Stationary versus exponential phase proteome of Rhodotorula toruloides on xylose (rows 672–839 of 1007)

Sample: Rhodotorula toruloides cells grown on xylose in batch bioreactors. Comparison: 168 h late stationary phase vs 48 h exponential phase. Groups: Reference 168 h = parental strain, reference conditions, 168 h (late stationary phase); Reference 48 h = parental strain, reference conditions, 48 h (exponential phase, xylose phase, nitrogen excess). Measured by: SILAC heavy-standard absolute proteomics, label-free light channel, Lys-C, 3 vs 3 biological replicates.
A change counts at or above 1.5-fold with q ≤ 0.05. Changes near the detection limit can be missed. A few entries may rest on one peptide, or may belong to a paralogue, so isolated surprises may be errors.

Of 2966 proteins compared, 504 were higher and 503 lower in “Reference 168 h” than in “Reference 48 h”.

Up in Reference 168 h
- RHTO_04302 Dephospho-CoA kinase — 1.8×, 3/3 agree, q=0.0003
- RHTO_04463 Phosphoketolase — 1.8×, 3/3 agree, q=4e-06
- RHTO_00428 Eukaryotic translation initiation factor 3 62 kDa subunit — 1.8×, 3/3 agree, q=0.009
- RHTO_03177 Ribosome biogenesis protein RPF2 — 1.8×, 3/3 agree, q=5e-05
- RHTO_07835 Protein phosphatase 2c — 1.8×, 3/3 agree, q=6e-05
- RHTO_01273 Uncharacterized protein — 1.8×, 3/3 agree, q=0.001
- RHTO_02595 G protein alpha subunit — 1.8×, 3/3 agree, q=0.008
- RHTO_07513 Osomolarity two-component system, phosphorelay intermediate protein YPD1 — 1.8×, 3/3 agree, q=4e-05
- RHTO_01468 Vesicle-associated membrane protein 7 — 1.8×, 3/3 agree, q=0.04
- RHTO_04310 Aldehyde dehydrogenase — 1.8×, 3/3 agree, q=5e-05
- RHTO_06876 DUF2423 domain-containing protein — 1.8×, 3/3 agree, q=0.0001
- RHTO_07311 Nuclear GTP-binding protein — 1.8×, 3/3 agree, q=0.0001
- RHTO_06877 rRNA processing protein — 1.8×, 3/3 agree, q=0.0003
- RHTO_05795 TIGR02453 family protein — 1.8×, 3/3 agree, q=0.004
- RHTO_04986 Protein phosphatase inhibitor 2 — 1.8×, 3/3 agree, q=0.003
- RHTO_02974 V-type H+-transporting ATPase subunit A — 1.8×, 3/3 agree, q=4e-06
- RHTO_01677 Memo-related protein — 1.8×, 3/3 agree, q=0.0006
- RHTO_03031 Uncharacterized protein — 1.8×, 2/2 agree, q=0.002
- RHTO_04708 Iron-containing alcohol dehydrogenase — 1.8×, 3/3 agree, q=0.0002
- RHTO_06974 Aminotransferase, classes I and II — 1.8×, 3/3 agree, q=0.0006
- RHTO_06913 Electron-transferring-flavoprotein dehydrogenase — 1.8×, 3/3 agree, q=4e-05
- RHTO_04121 Transcription elongation factor B, polypeptide 1 — 1.8×, 3/3 agree, q=0.003
- RHTO_04931 DNA-directed RNA polymerase subunit beta — 1.8×, 3/3 agree, q=0.0005
- RHTO_05575 Ribosome biogenesis protein BMS1 — 1.8×, 3/3 agree, q=0.0009
- RHTO_07280 Protein yippee-like — 1.8×, 3/3 agree, q=0.0003
- RHTO_00306 Cell wall integrity signaling protein — 1.8×, 3/3 agree, q=0.0009
- RHTO_00401 Glutamine synthetase — 1.8×, 3/3 agree, q=6e-05
- RHTO_05892 Uncharacterized protein — 1.8×, 3/3 agree, q=0.0004
- RHTO_01603 Vacuolar transporter chaperone 4 — 1.8×, 3/3 agree, q=5e-05
- RHTO_03255 Two-component response regulator — 1.8×, 3/3 agree, q=0.0009
- RHTO_08068 Ras-related protein Rab-7A — 1.8×, 3/3 agree, q=3e-05
- RHTO_00543 BolA family protein — 1.8×, 3/3 agree, q=8e-05
- RHTO_02273 Glycerol-3-phosphate dehydrogenase — 1.8×, 3/3 agree, q=9e-06
- RHTO_04549 Translation initiation factor eIF-1 — 1.8×, 3/3 agree, q=2e-05
- RHTO_06385 Uncharacterized protein — 1.8×, 3/3 agree, q=0.002
- RHTO_06386 NADH-ubiquinone oxidoreductase — 1.8×, 3/3 agree, q=0.004
- RHTO_04687 Serine/threonine protein kinase RIM15 — 1.8×, 2/2 agree, q=0.04
- RHTO_04163 V-type proton ATPase subunit C — 1.8×, 3/3 agree, q=0.0002
- RHTO_05111 WD repeat protein, G protein beta subunit-like protein — 1.7×, 3/3 agree, q=0.0002
- RHTO_01560 Fumarate reductase flavoprotein subunit — 1.7×, 3/3 agree, q=4e-06
- RHTO_07171 Short-chain dehydrogenase/reductase SDR family protein — 1.7×, 3/3 agree, q=0.009
- RHTO_01176 Antibiotic biosynthesis monooxygenase domain containing protein — 1.7×, 3/3 agree, q=5e-05
- RHTO_00706 Guanine nucleotide exchange factor Vps9 — 1.7×, 3/3 agree, q=0.02
- RHTO_01921 Metallo-beta-lactamase domain containing protein — 1.7×, 3/3 agree, q=0.006
- RHTO_01208 Negative regulator of the PHO system, protein serine/threonine kinase — 1.7×, 3/3 agree, q=3e-05
- RHTO_03246 NAD dependent oxidoreductase — 1.7×, 3/3 agree, q=0.0005
- RHTO_01610 Pyruvate kinase — 1.7×, 3/3 agree, q=6e-06
- RHTO_01254 Rho GTPase activation protein domain containing protein — 1.7×, 3/3 agree, q=0.001
- RHTO_02071 DSS1/SEM1 family protein — 1.7×, 3/3 agree, q=0.01
- RHTO_01996 Uridine kinase — 1.7×, 3/3 agree, q=0.003
- RHTO_00128 Ribosome biogenesis regulatory protein — 1.7×, 3/3 agree, q=0.0001
- RHTO_02384 Glutaredoxin — 1.7×, 3/3 agree, q=6e-06
- RHTO_08114 Replication factor C subunit 1 — 1.7×, 3/3 agree, q=0.0004
- RHTO_06925 Glycine dehydrogenase — 1.7×, 3/3 agree, q=3e-05
- RHTO_02101 RED-like domain containing protein — 1.7×, 3/3 agree, q=0.02
- RHTO_07402 WASH complex, F-actin capping protein, alpha subunit — 1.7×, 3/3 agree, q=0.0005
- RHTO_00494 ATP-dependent 6-phosphofructokinase — 1.7×, 3/3 agree, q=2e-05
- RHTO_05148 Phosphatidylglycerol/phosphatidylinositol transfer protein, Npc2p — 1.7×, 3/3 agree, q=0.008
- RHTO_03890 Acyl-coenzyme A oxidase — 1.7×, 3/3 agree, q=0.0001
- RHTO_06404 Zinc finger, C2H2-type transcription factor — 1.7×, 3/3 agree, q=0.002
- RHTO_04750 Vacuolar protein sorting-associated protein VPS13 — 1.7×, 3/3 agree, q=0.0003
- RHTO_08144 Methyltransferase domain-containing protein — 1.7×, 3/3 agree, q=0.003
- RHTO_05484 Sterol transfer protein — 1.7×, 3/3 agree, q=0.003
- RHTO_06850 Iron-sulfur cluster assembly protein — 1.7×, 3/3 agree, q=0.0001
- RHTO_04707 Catechol dioxygenase — 1.7×, 3/3 agree, q=0.01
- RHTO_03895 Chorismate mutase — 1.7×, 3/3 agree, q=0.003
- RHTO_06633 Ribosomal large subunit assembly and maintenance-related protein — 1.7×, 3/3 agree, q=0.0002
- RHTO_08048 Glycoside hydrolase, family 5 — 1.7×, 3/3 agree, q=0.002
- RHTO_00413 Ubiquitin-activating enzyme E1 C — 1.7×, 3/3 agree, q=0.002
- RHTO_06902 BolA domain protein — 1.7×, 3/3 agree, q=0.009
- RHTO_02149 V-type proton ATPase subunit G — 1.7×, 3/3 agree, q=0.0001
- RHTO_02004 Acetyl-CoA carboxylase — 1.7×, 3/3 agree, q=0.0004
- RHTO_04244 Ubiquitin-conjugating enzyme E2 variant — 1.7×, 3/3 agree, q=0.0001
- RHTO_05406 WW/Rsp5/WWP domain containing protein — 1.7×, 3/3 agree, q=0.005
- RHTO_07254 DHX37 protein — 1.7×, 3/3 agree, q=0.005
- RHTO_01230 Short-chain dehydrogenase/reductase SDR family protein — 1.7×, 3/3 agree, q=0.0005
- RHTO_03644 CsbD-like family protein — 1.7×, 3/3 agree, q=0.0005
- RHTO_04987 Putative neuronal calcium sensor Ncs1 — 1.7×, 3/3 agree, q=0.0001
- RHTO_05727 Xaa-Pro dipeptidase — 1.7×, 3/3 agree, q=3e-05
- RHTO_05758 GATA transcription factor — 1.7×, 2/2 agree, q=0.03
- RHTO_00755 Cytochrome c oxidase subunit 7A — 1.7×, 3/3 agree, q=2e-05
- RHTO_06584 WD-repeat protein — 1.7×, 3/3 agree, q=0.006
- RHTO_01775 Glutamyl-trna synthetase — 1.6×, 3/3 agree, q=0.0009
- RHTO_06490 Carboxylesterase type B — 1.6×, 3/3 agree, q=0.0004

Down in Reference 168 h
- RHTO_00414 DJ-1 family protein — 1.7×, 3/3 agree, q=2e-05
- RHTO_03069 Exostosin-like protein, glycosyltransferase family 47 protein — 1.7×, 3/3 agree, q=0.0009
- RHTO_04067 Eukaryotic polypeptide chain release factor 3 — 1.7×, 3/3 agree, q=6e-06
- RHTO_00481 Glutathione S-transferase domain containing protein — 1.7×, 3/3 agree, q=7e-05
- RHTO_04624 Mitoc_mL59 domain-containing protein — 1.7×, 3/3 agree, q=4e-05
- RHTO_08045 Branched-chain-amino-acid aminotransferase — 1.7×, 3/3 agree, q=0.0006
- RHTO_07223 Peptide alpha-N-acetyltransferase — 1.7×, 3/3 agree, q=5e-05
- RHTO_08097 Aspartate kinase — 1.7×, 3/3 agree, q=0.0003
- RHTO_06464 Glutathione S-transferase — 1.7×, 3/3 agree, q=0.002
- RHTO_02861 GDSL Lipase/Acylhydrolase family protein — 1.7×, 3/3 agree, q=0.002
- RHTO_06035 Lysine--tRNA ligase — 1.7×, 3/3 agree, q=6e-06
- RHTO_01947 CTP synthase — 1.7×, 3/3 agree, q=1e-05
- RHTO_03121 Cell division control protein Cdc10 — 1.7×, 3/3 agree, q=7e-06
- RHTO_00006 Hydroxymethylglutaryl-CoA lyase — 1.7×, 3/3 agree, q=0.004
- RHTO_02543 Ubiquitin system component Cue — 1.7×, 3/3 agree, q=0.05
- RHTO_04610 DUF155 domain-containing protein — 1.7×, 3/3 agree, q=0.02
- RHTO_01872 GATA transcription factor — 1.7×, 3/3 agree, q=0.0002
- RHTO_00474 Mitochondrial phosphate carrier protein — 1.7×, 3/3 agree, q=7e-06
- RHTO_02466 Ribosomal RNA-processing protein 8 — 1.7×, 3/3 agree, q=0.05
- RHTO_04951 Translation initiation factor eIF-4F — 1.7×, 3/3 agree, q=6e-05
- RHTO_06473 Nuclear pore complex protein Nup155 — 1.7×, 3/3 agree, q=0.0003
- RHTO_04769 Mitochondrial large subunit ribosomal protein L23 — 1.7×, 2/2 agree, q=0.05
- RHTO_05993 Glutamate-5-semialdehyde dehydrogenase — 1.7×, 3/3 agree, q=9e-05
- RHTO_05022 Intradiol ring-cleavage dioxygenase, C-terminal domain containing protein — 1.7×, 3/3 agree, q=0.0003
- RHTO_05018 D-aminoacyl-tRNA deacylase — 1.7×, 3/3 agree, q=0.002
- RHTO_03367 Uncharacterized protein — 1.7×, 3/3 agree, q=0.002
- RHTO_05757 Uncharacterized protein — 1.7×, 3/3 agree, q=0.001
- RHTO_06752 Transcription factor (Snd1/p100) — 1.7×, 3/3 agree, q=7e-06
- RHTO_00435 SH3 domain protein — 1.7×, 2/2 agree, q=0.01
- RHTO_05441 Alpha/beta hydrolase — 1.7×, 3/3 agree, q=0.002
- RHTO_05818 Mandelate racemase/muconate lactonizing enzyme — 1.7×, 3/3 agree, q=7e-05
- RHTO_00462 Calnexin — 1.7×, 3/3 agree, q=7e-06
- RHTO_02848 3-ketoacyl-CoA thiolase (POT1) — 1.7×, 3/3 agree, q=0.0007
- RHTO_06092 Translation initiation factor eIF-2 beta subunit — 1.7×, 3/3 agree, q=2e-05
- RHTO_00535 Ribosomal protein S35, mitochondrial protein — 1.7×, 3/3 agree, q=0.0005
- RHTO_03502 Translocation protein SEC63 — 1.7×, 3/3 agree, q=0.0007
- RHTO_06864 Glycosyltransferase family 90 protein — 1.7×, 3/3 agree, q=0.01
- RHTO_04294 Actin polymerization protein — 1.7×, 3/3 agree, q=0.0004
- LIA1 Deoxyhypusine hydroxylase — 1.7×, 3/3 agree, q=0.0009
- RHTO_00734 4-nitrophenylphosphatase — 1.7×, 3/3 agree, q=0.02
- RHTO_02232 60S acidic ribosomal protein P0 — 1.7×, 3/3 agree, q=4e-05
- RHTO_00297 AP-3 complex subunit mu-1 — 1.6×, 3/3 agree, q=0.01
- RHTO_04519 Cell division control protein Cdc12 — 1.6×, 3/3 agree, q=1e-05
- RHTO_03309 Vacuolar fusion protein Mon1 — 1.6×, 3/3 agree, q=0.0004
- RHTO_05726 Ser/Thr protein phosphatase family protein — 1.6×, 3/3 agree, q=0.008
- RHTO_05534 3,4-dihydroxy-2-butanone 4-phosphate synthase — 1.6×, 3/3 agree, q=0.0003
- RHTO_00975 Translation initiation factor 5B — 1.6×, 3/3 agree, q=5e-05
- RHTO_07046 Capsular associated protein — 1.6×, 3/3 agree, q=0.0009
- RHTO_07354 Translation initiation factor eIF-2 alpha subunit — 1.6×, 3/3 agree, q=2e-05
- RHTO_01199 Zinc finger, CCHC-type protein — 1.6×, 2/2 agree, q=0.005
- RHTO_05883 T-complex protein 1 subunit eta — 1.6×, 3/3 agree, q=9e-06
- RHTO_02219 Signal recognition particle binding protein — 1.6×, 3/3 agree, q=0.0008
- RHTO_03089 GAF domain-like protein — 1.6×, 3/3 agree, q=0.0001
- RHTO_07304 Septin AspB — 1.6×, 3/3 agree, q=5e-05
- RHTO_02050 DNA/RNA helicase, DEAD/DEAH box type — 1.6×, 3/3 agree, q=3e-05
- RHTO_04072 ATP-dependent rna helicase dhx8 — 1.6×, 3/3 agree, q=0.0003
- RHTO_03678 DNA-directed RNA polymerase — 1.6×, 3/3 agree, q=0.007
- RHTO_04786 T-complex protein 1 subunit theta — 1.6×, 3/3 agree, q=9e-06
- RHTO_04324 Signal peptidase complex subunit 2 — 1.6×, 2/2 agree, q=0.02
- RHTO_06824 Glycosyltransferase family 90 protein — 1.6×, 3/3 agree, q=0.008
- RHTO_02379 Potassium channel subfamily K, other eukaryote — 1.6×, 3/3 agree, q=0.001
- RHTO_03842 Dolichyl-diphosphooligosaccharide--protein glycosyltransferase subunit 1 — 1.6×, 3/3 agree, q=0.0002
- RHTO_05201 Ubiquitin carboxyl-terminal hydrolase 4/11/15 — 1.6×, 3/3 agree, q=0.002
- RHTO_07218 Malic enzyme — 1.6×, 3/3 agree, q=0.04
- RHTO_02930 Proteophosphoglycan 5 — 1.6×, 3/3 agree, q=0.0006
- RHTO_06796 Translation Initiation factor eIF-4e — 1.6×, 3/3 agree, q=0.001
- RHTO_05451 COPII-coated vesicle membrane protein — 1.6×, 3/3 agree, q=0.0005
- RHTO_05506 S-adenosylmethionine decarboxylase — 1.6×, 3/3 agree, q=0.007
- RHTO_05562 Very-long-chain 3-oxoacyl-CoA reductase — 1.6×, 3/3 agree, q=0.002
- RHTO_03757 Phospho-2-dehydro-3-deoxyheptonate aldolase — 1.6×, 3/3 agree, q=1e-05
- RHTO_00389 Uncharacterized protein — 1.6×, 3/3 agree, q=0.006
- RHTO_06550 BSD domain protein — 1.6×, 3/3 agree, q=5e-05
- RHTO_00312 Guanine deaminase — 1.6×, 3/3 agree, q=0.04
- RHTO_02877 T-complex protein 1 subunit alpha — 1.6×, 3/3 agree, q=4e-05
- RHTO_06350 Translation initiation factor IF-2 — 1.6×, 3/3 agree, q=0.03
- RHTO_02479 Coatomer protein complex, subunit zeta — 1.6×, 3/3 agree, q=0.0005
- RHTO_01057 Pentafunctional AROM polypeptide — 1.6×, 3/3 agree, q=6e-05
- RHTO_05546 Importin beta-2 subunit — 1.6×, 3/3 agree, q=8e-05
- RHTO_06095 Glutamate-cysteine ligase catalytic subunit — 1.6×, 3/3 agree, q=0.004
- RHTO_05090 Eukaryotic translation initiation factor 3 subunit CLU1/TIF31 — 1.6×, 3/3 agree, q=0.001
- RHTO_03299 RWD domain containing protein — 1.6×, 3/3 agree, q=0.001
- RHTO_00641 Aldo/keto reductase — 1.6×, 3/3 agree, q=2e-05
- RHTO_03722 Mitochondrial 40S ribosomal protein MRP2 — 1.6×, 3/3 agree, q=5e-05
- RHTO_02270 Protein disulfide-isomerase A6 — 1.6×, 3/3 agree, q=0.004